Atrial lipids in female mice heterozygous for a cardiac dominant-negative PI3K transgene versus non-transgenic controls

A dominant-negative form of PI3K expressed only in cardiomyocytes lowers class IA PI3K activity, which normally drives physiological heart growth and protects against stress. Whole atria from about 20-week-old female FVB/N mice carrying one copy of the transgene were compared with non-transgenic littermates. Lipids were measured by targeted LC-MS/MS after a 6-hour fast.

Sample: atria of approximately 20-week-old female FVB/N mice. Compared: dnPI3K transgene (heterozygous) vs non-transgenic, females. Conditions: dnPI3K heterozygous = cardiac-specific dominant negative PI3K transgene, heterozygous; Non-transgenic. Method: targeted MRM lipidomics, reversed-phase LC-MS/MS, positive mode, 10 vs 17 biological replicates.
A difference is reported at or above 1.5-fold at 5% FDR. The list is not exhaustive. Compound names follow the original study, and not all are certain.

Of 621 compounds tested, 9 were higher and 16 lower in “dnPI3K heterozygous” than in “Non-transgenic”.

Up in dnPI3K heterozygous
GM3 18:2;O2/24:1: 2.8×, 10/10 agree; HexCer 16:1;O2/24:0: 2.2×, 7/7 agree; HexCer 18:2;O2/22:0: 2.1×, 10/10 agree; PC 18:1_18:1: 1.8×, 10/10 agree; GM3 18:1;O2/22:0: 1.7×, 10/10 agree; GM3 18:1;O2/24:0: 1.6×, 10/10 agree; GM3 18:1;O2/24:1: 1.6×, 10/10 agree; PC 38:4: 1.5×, 10/10 agree; GM3 18:1;O2/16:0: 1.5×, 10/10 agree.

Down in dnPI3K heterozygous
PE O-16:0/22:6: 2.2×, 10/10 agree; PE O-18:1/22:6: 2.1×, 10/10 agree; PE O-18:0/22:6: 1.9×, 10/10 agree; TG 58:10: 1.9×, 10/10 agree; PC 44:12: 1.8×, 10/10 agree; PI 39:6: 1.7×, 10/10 agree; PI 38:6: 1.7×, 10/10 agree; PC 18:0_22:6: 1.7×, 10/10 agree; PC 38:7: 1.7×, 10/10 agree; TG 58:9: 1.7×, 10/10 agree; Ubiquinone: 1.6×, 10/10 agree; PC 16:0_22:6: 1.6×, 10/10 agree; PC 17:0_22:6: 1.6×, 10/10 agree; PC 18:1_22:6: 1.6×, 10/10 agree.
TG 58:8: 1.6×, 8/10 agree; PC 15-MHDA_22:6: 1.5×, 10/10 agree.

Several GM3 gangliosides are higher, most strongly GM3 18:2;O2/24:1. DHA (22:6)-containing ether PE, PC and PI species, very long-chain TGs and ubiquinone are lower.